Title: Bacillus subtilis yqxJ Uncharacterized protein YqxJ

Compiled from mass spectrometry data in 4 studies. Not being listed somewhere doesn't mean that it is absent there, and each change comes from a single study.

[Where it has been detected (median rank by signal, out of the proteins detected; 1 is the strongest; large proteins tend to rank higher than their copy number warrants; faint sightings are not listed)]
spores and germinating cells [#490 of 1500 (1 study)]
spores [#850 of 1300 (1 study)]
pellicle biofilm [#1300 of 2500 (1 study)]

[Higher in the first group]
pellicle biofilm of Bacillus subtilis NCIB 3610 | 20 h vs 8 h of biofilm growth | 1.7x (n=3)
pellicle biofilm of Bacillus subtilis NCIB 3610 | 32 h vs 8 h of biofilm growth | 3.4x (n=3)

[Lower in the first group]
Bacillus subtilis PY79 cells with stop codons in rsbRA and rsbS and deletion of other stressosome components | 3% ethanol (60 min) vs untreated, in rsbRA/rsbS stop-codon strain | quantified only in Stop untreated (n=3)